# gdh1 (NADP-specific glutamate dehydrogenase), Schizosaccharomyces pombe

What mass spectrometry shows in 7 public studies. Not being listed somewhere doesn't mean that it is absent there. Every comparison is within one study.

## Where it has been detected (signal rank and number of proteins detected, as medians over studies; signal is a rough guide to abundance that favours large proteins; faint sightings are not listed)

cultured cells [#76 of 1800 (4 studies, 28 to 150)]

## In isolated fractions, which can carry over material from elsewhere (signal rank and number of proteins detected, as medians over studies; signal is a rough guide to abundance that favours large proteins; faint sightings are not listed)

cultured cells, culture medium [#210 of 2800 (1 study)]

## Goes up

phosphate starvation for 12 h vs phosphate-replete medium — culture medium of Schizosaccharomyces pombe cells grown in defined synthetic medium for 12 h — 2× (n=3)

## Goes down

phosphate-free medium for 12 h vs before starvation — Schizosaccharomyces pombe whole-cell lysates — 1.3×
phosphate-free medium for 24 h vs before starvation — Schizosaccharomyces pombe whole-cell lysates — 1.7×

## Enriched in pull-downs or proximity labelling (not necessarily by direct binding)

Epe1-GFP pull-down vs untagged control — anti-GFP pull-downs from Schizosaccharomyces pombe cells — 3.8× (n=3)